# Ighv10-1 (Immunoglobulin heavy variable 10-1), Mus musculus [A0A0B4J1J6]

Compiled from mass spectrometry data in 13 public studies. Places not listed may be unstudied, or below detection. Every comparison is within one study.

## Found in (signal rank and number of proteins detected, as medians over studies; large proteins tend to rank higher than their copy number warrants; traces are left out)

  blood plasma | no. 200 of 1000 (4 studies, 170 to 520)
  synovial fluid | no. 1100 of 2000 (1 study)
  cerebrospinal fluid | no. 1300 of 2200 (1 study)
  intestine | no. 2500 of 8000 (1 study)
  stomach | no. 2700 of 7700 (1 study)
  intestinal epithelial cells | no. 3700 of 7300 (1 study)
  splenic red pulp macrophages | no. 3800 of 6400 (1 study)
  colon | no. 4500 of 7500 (1 study)

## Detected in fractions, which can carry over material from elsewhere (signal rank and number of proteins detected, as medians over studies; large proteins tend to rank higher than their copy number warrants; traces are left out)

  blood serum, depleted of abundant proteins | no. 160 of 570 (1 study)

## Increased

  12 days after Trypanosoma brucei brucei infection vs before infection, in control Black mice — blood plasma of C57BL/6 (Black) mice — 2.9× (n=3)
  12 days after Trypanosoma brucei brucei infection vs before infection, in haptoglobin-knockout mice — blood plasma of haptoglobin-knockout mice — 4.8× (n=3)
  bleomycin-induced fibrosis at day 28 vs healthy day 0 — lung tissue of mice — 3× (n=4)
  cerulein-induced acute pancreatitis vs sham — pancreas of mice — 2.4× (n=6)

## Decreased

  pexidartinib (PLX3397) microglia depletion vs untreated control — cerebrospinal fluid of 3-month-old C57BL/6J mice — 1.7× (n=9)